# PLEKHD1 – Pleckstrin homology domain-containing family D member 1 in Homo sapiens

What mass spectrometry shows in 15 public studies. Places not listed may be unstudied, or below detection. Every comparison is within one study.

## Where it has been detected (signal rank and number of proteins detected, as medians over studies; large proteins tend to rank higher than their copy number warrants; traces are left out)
* midbrain organoids | no. 1100 of 6300 (1 study)
* Purkinje cells | no. 1300 of 3400 (1 study)
* valve interstitial cells | no. 2300 of 7600 (1 study)
* iPSC-derived neurons | no. 3300 of 7500 (2 studies, 2900 to 3600)
* U1 cells (Homo sapiens with Human immunodeficiency virus 1) | no. 3200 of 6400 (1 study)
* U937 cells | no. 3200 of 6400 (1 study)
* T47D cells | no. 4000 of 6900 (1 study)
* Ishikawa cells | no. 4300 of 6800 (1 study)
* SW620 cells | no. 5000 of 7900 (1 study)
* SW480 cells | no. 5000 of 7900 (1 study)
* NCI-H660 cells | no. 5700 of 9500 (1 study)

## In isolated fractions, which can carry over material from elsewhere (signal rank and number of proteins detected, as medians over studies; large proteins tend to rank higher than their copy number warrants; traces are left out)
* spinal cord, synaptoneurosomes | no. 1400 of 5500 (1 study)

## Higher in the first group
* human BT474 breast cancer cells; 20 µM E2 vs untreated: 1.9× (n=4)
* human KOLF2.1J iPSCs differentiated into neurons in culture; day 14 of neuronal differentiation vs undifferentiated iPSCs: quantified only in day 14 (n=5)
* human KOLF2.1J iPSCs differentiated into neurons in culture; day 21 of neuronal differentiation vs undifferentiated iPSCs: quantified only in day 21 (n=5)
* human KOLF2.1J iPSCs differentiated into neurons in culture; day 28 of neuronal differentiation vs undifferentiated iPSCs: quantified only in day 28 (n=5)
* human iPSC-derived (KOLF2.1J) neurons differentiated for 21 days; H1N1 (MOI 5, 5 days) vs mock infection: 1.5× (n=3)
* immortalized human KM155C25 skeletal muscle satellite cells; differentiation day 3 (72 h) vs proliferating myoblasts (day -1): 1.7× (n=3)
* immortalized human KM155C25 skeletal muscle satellite cells; differentiation day 4 (96 h) vs proliferating myoblasts (day -1): 2.1× (n=3)

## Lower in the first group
* human U1 promonocytic cells latently infected with HIV-1; prostratin vs untreated: 1.6× (n=3)

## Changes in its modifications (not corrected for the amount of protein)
* Y488 phosphorylation (A6NEE1): human BT-474 cells; 10% serum (10 min) vs untreated: 14× higher (n=4)